# Kinase probe competition by the FLT3 inhibitor LG-2192 in human MV4-11 cells

LG-2192 is a 7-azaindole inhibitor designed against FLT3, a receptor tyrosine kinase that is constitutively active in MV4-11 acute myeloid leukemia cells, which carry an FLT3 internal tandem duplication. Cells were pretreated with LG-2192 or vehicle and then exposed to XO44, a broad kinase probe that covalently labels the ATP-pocket lysine. Probe-labelled proteins were pulled down and measured by mass spectrometry. A kinase whose capture falls after drug pretreatment is one the drug occupies inside the cell.

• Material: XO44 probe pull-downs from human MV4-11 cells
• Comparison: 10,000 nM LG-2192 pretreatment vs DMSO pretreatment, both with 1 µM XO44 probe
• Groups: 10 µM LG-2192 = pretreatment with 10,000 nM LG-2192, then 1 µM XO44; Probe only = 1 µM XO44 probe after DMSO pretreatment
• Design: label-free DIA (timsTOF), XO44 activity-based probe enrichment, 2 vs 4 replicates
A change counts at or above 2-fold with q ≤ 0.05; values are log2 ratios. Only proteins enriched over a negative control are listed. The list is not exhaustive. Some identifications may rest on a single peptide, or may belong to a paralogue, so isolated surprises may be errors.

Of 6686 proteins compared, none was higher and 2 lower in “10 µM LG-2192” than in “Probe only”.

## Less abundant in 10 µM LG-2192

| gene | protein name | log2 fold change |
| --- | --- | --- |
| RIPK1 | Receptor-interacting serine/threonine-protein kinase 1 | -1.9 |
| MAP3K1 | Mitogen-activated protein kinase kinase kinase 1 | -1.6 |

At this high dose RIPK1 and MAP3K1 clearly lose probe labelling, about 3- to 4-fold, and the loss already begins at lower doses. FLT3 itself is captured only weakly by the probe above background, so its engagement cannot be judged from this comparison. Most of the proteins measured are non-specific bead binders rather than probe targets.